**BcDNA:LD06317 – GEO05053p1, Drosophila melanogaster [Q9W0P4]**

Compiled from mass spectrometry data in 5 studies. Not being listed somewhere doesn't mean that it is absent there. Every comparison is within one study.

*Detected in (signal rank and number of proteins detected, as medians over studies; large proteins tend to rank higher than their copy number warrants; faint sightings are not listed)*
  S2R+ cells: rank 1700 of 4200 (1 study)
  larva: rank 2400 of 5100 (2 studies, 2100 to 2700)
  testis: rank 3400 of 5700 (1 study)
  prepupa: rank 4400 of 6900 (1 study)

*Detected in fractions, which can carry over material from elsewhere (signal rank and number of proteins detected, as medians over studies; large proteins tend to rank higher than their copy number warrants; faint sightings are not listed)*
  L2-4 cells, soluble nuclear extract: rank 560 of 3800 (1 study)
  L2-4 cells, chromatin: rank 670 of 3400 (1 study)
  L2-4 cells, cytoplasm: rank 910 of 3300 (1 study)